Sus scrofa Phosphatidate cytidylyltransferase (CDS2) [I3LAQ3]

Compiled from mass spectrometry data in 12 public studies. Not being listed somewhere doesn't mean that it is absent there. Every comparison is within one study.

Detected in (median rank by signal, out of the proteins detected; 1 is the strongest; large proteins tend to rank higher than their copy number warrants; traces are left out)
- glomerulus  #640 of 1400 (1 study)
- breast  #910 of 2200 (1 study)
- pituitary gland  #1800 of 6400 (1 study)
- artery  #1100 of 2100 (1 study)
- anterior pituitary cells  #2300 of 6400 (1 study)
- endometrium  #2100 of 5100 (1 study)
- granulosa cells  #1900 of 3100 (1 study)
- kidney  #2100 of 3300 (1 study)
- heart left ventricle  #2300 of 3500 (1 study)
- caudate nucleus  #2800 of 5100 (1 study)
- cerebral cortex  #2700 of 4600 (1 study)
- pancreas  #3600 of 6900 (1 study)

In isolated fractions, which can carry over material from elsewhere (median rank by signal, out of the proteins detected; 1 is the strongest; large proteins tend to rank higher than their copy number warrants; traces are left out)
- artery, decellularized extracellular matrix  #700 of 2400 (1 study)

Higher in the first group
- 240 days vs 60 days of age — backfat of Ningxiang barrow pigs — 1.7x (n=3)

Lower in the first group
- 6 months vs 0 months old, small-body Lijiang pigs — longissimus dorsi muscle of small-body Lijiang pigs — 1.5x (n=3)